LIMS2, LIM and senescent cell antigen-like domains 2, Equus caballus [ENSECAP00000014766]

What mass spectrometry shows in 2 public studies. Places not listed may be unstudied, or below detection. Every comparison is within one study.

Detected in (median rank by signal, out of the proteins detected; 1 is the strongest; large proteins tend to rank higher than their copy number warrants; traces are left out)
superficial digital flexor tendon — rank 360 of 4600 (1 study)
common digital extensor tendon — rank 390 of 3800 (1 study)
deep digital flexor tendon — rank 550 of 3900 (1 study)
left atrium — rank 1800 of 4500 (1 study)
right ventricle — rank 2200 of 4600 (1 study)
right atrium — rank 2600 of 4800 (1 study)
left ventricle — rank 2600 of 4500 (1 study)